Title: Streptomyces coelicolor SCO6983 Glyoxalase/fosfomycin resistance/dioxygenase domain-containing protein

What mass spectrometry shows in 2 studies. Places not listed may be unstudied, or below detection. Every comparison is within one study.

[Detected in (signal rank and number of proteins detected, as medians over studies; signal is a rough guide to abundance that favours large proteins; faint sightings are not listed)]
cultured cells  no. 1000 of 1900 (2 studies, 800 to 1200)

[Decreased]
Streptomyces coelicolor colonies grown on SFM agar; strain 2H1I vs wild type: 3× (n=3)
Streptomyces coelicolor colonies grown on SFM agar; strain 9H1A vs wild type: 3.4× (n=3)